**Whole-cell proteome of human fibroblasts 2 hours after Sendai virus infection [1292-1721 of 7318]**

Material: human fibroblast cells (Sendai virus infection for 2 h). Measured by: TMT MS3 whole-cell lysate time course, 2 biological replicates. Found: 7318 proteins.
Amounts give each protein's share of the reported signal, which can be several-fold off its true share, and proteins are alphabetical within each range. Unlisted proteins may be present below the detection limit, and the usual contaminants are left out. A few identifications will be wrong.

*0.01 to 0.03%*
* AAK1
* ABCC1
* ABCC4
* ABCF3
* ACAA2
* ACOT9
* ADAM9
* ADAMTS1
* ADD3
* ADH1B
* ADNP
* AFAP1
* AGK
* AGPS
* AIP
* AK2
* AKAP8
* ALYREF
* ANK1
* ANO10
* ANO6
* AP2A2
* APEX1
* API5
* AQR
* ARF4
* ARFGEF2
* ARFIP1
* ARHGAP1
* ARHGAP21
* ARHGAP29
* ARHGEF12
* ARHGEF18
* ARHGEF40
* ARIH1
* ARL8B
* ARMCX3
* ARPC1A
* ASMTL
* ASPSCR1
* ATAD2
* ATL1
* ATP1B3
* ATP5PD
* ATP6V1B2
* ATP6V1C1
* ATP6V1H
* ATXN10
* AXL
* BCAP29
* BCAR1
* BCL2L2
* BIN1
* BMS1
* BPNT1
* BRD4
* BSDC1
* C1orf198
* CAB39
* CBX1
* CBX5
* CCDC124
* CCDC22
* CCDC93
* CD248
* CD99
* CDH11
* CDK5RAP3
* CEP170B
* CHAF1A
* CHERP
* CHMP2B
* CHORDC1
* CIP2A
* CLINT1
* CNBP
* CNDP2
* CNTNAP1
* COG1
* COG2
* COL11A1
* COL16A1
* COL4A2
* COPE
* COPG2
* CPSF6
* CREBBP
* CRIM1
* CSRP2
* CSTB
* CTNNBL1
* CUL1
* CUL4A
* CUTA
* CZIB
* DAP
* DCLK2
* DDX54
* DENND2B
* DHX16
* DHX30
* DHX38
* DHX57
* DHX8
* DIS3L2
* DLGAP5
* DNAJA2
* DNAJB1
* DNAJC3
* DNAJC7
* DNAJC8
* DNTTIP2
* DRG2
* DYNLL1
* ECHS1
* EEFSEC
* EIF2AK4
* EIF2B1
* EIF2B3
* EIF2D
* EIF3F
* EIF3J
* ELMO2
* ELOA
* ELP1
* EMC1
* EML4
* ENG
* ENPP1
* EPG5
* EPHX1
* EPPK1
* ERLIN2
* ERP44
* ESD
* EXOC1
* EXOC2
* EXOC4
* EXOC5
* EXOC7
* FAF2
* FAM114A2
* FCHO2
* FDPS
* FEN1
* FHOD1
* FKBP7
* FNDC3B
* FRYL
* FUS
* G3BP2
* GLO1
* GNAS
* GNL3
* GNS
* GOT1
* GPATCH8
* GPKOW
* GRN
* GRPEL1
* GSK3B
* GSR
* GTF3C1
* H2BC20P
* H6PD
* HDAC2
* HEXA
* HIP1
* HMGB3
* HMMR
* HNRNPH2
* HNRNPH3
* HSPBP1
* ICAM1
* IGFBP7
* IMPA1
* IPO9
* ITGA11
* ITGA4
* ITPR2
* ITPR3
* ITPRID2
* JAK1
* JCAD
* JPT2
* KDM1A
* KDM3B
* KIF13B
* KIF1C
* KIF2A
* KIF2C
* KMT2A
* KPNA2
* KPNA4
* L1CAM
* LARP4
* LLGL1
* LMAN2
* LNPEP
* LNPK
* LRRFIP2
* LRSAM1
* LYAR
* LZTFL1
* MAD1L1
* MAN2B1
* MAP7D3
* MAPK1
* MAPKAPK2
* MAT2A
* MDN1
* ME2
* METAP2
* MFN1
* MIDEAS
* MORC3
* MPI
* MRPL39
* MRTO4
* MT2A
* MTA1
* MTMR6
* MTPN
* MTR
* MTREX
* NAA10
* NAA35
* NANS
* NAP1L4
* NAPA
* NBN
* NCLN
* NCOR1
* NDC80
* NDUFV3
* NIT2
* NMI
* NOC3L
* NOP56
* NOP58
* NOTCH2
* NPLOC4
* NR3C1
* NUDT5
* NUFIP2
* NUP107
* NUP50
* NUTF2
* NXN
* OS9
* OSBP
* OSBPL8
* P3H2
* P3H3
* PAPOLA
* PARD3
* PBXIP1
* PCNT
* PCYOX1
* PDE5A
* PDHA1
* PDLIM4
* PDS5A
* PDXK
* PEBP1
* PES1
* PEX19
* PFAS
* PFDN6
* PFKM
* PHB2
* PHIP
* PIK3C2A
* PLBD2
* PLCB4
* PNP
* POP1
* POR
* PPA2
* PPID
* PPM1G
* PPP1R21
* PPP2R1B
* PPP2R2A
* PPP4R1
* PRKAA1
* PRKG1
* PRMT1
* PRPF19
* PRPH
* PRPS2
* PRRC2B
* PSMB1
* PSMB5
* PSMD4
* PSMD5
* PSMD6
* PSME3
* PSPC1
* PTGR1
* PTPN14
* PWP1
* RAB11FIP5
* RAB18
* RAB5C
* RACGAP1
* RAD21
* RAE1
* RANBP1
* RASA1
* RBBP6
* RBBP7
* RBM26
* RBM28
* RECK
* RFC1
* RFC4
* RICTOR
* RIN1
* RIPK1
* RIPOR1
* RMDN1
* RNF40
* RPL15
* RPL26L1
* RPL28
* RPL31
* RPL37A
* RPS14
* RPS15A
* RPS21
* RPS25
* RRP1B
* RUFY1
* S100A10
* SACM1L
* SAFB
* SASH1
* SCYL2
* SDF4
* SDHA
* SEC16A
* SEC24A
* SEC24B
* SEPTIN8
* SERPINB1
* SETD3
* SF1
* SGTA
* SH3BGRL
* SH3BGRL3
* SH3RF1
* SLC25A12
* SLC38A10
* SLFN5
* SMG1
* SMG6
* SNAP29
* SNRPA
* SNRPA1
* SNW1
* SNX2
* SP100
* SRGAP1
* SRM
* SRPRB
* SRSF4
* STAM
* STAT2
* STRN
* STRN3
* STXBP3
* SUCLG1
* SUGP1
* SUGP2
* SUGT1
* SULF1
* TAOK1
* TBC1D15
* TBC1D5
* TBCA
* TBCB
* TBCE
* TBL3
* TFG
* TGFBI
* TGOLN2
* THOC2
* TIMM44
* TM9SF3
* TMEM214
* TMF1
* TMTC3
* TNRC6B
* TNS2
* TOR1AIP1
* TPX2
* TRAP1
* TRIM32
* TRIP4
* TRMT5
* TRNT1
* TRRAP
* TSNAX
* TSR1
* U2SURP
* UBE3A
* UBE4A
* UBE4B
* UQCRC1
* UQCRC2
* USP53
* VAPB
* VWA8
* WAPL
* WASHC4
* WDHD1
* WDR26
* WDR3
* WFS1
* XPOT
* YAP1
* YBX3
* YTHDF3
* ZC3H11A
* ZC3H13
* ZC3H14
* ZNFX1
* ZRANB2
* ZW10